Macaca fascicularis KIF5B (Kinesin-like protein)

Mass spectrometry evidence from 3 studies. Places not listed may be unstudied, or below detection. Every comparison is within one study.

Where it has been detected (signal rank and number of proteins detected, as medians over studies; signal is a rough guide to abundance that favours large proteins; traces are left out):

- spinal cord — rank 330 of 5200 (1 study)
- cerebral cortex — rank 770 of 5300 (1 study)
- liver — rank 2200 of 4300 (1 study)

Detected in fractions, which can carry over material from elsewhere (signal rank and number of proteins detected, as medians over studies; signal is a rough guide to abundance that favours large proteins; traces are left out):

- cerebral cortex, synaptosomes — rank 2000 of 7900 (1 study)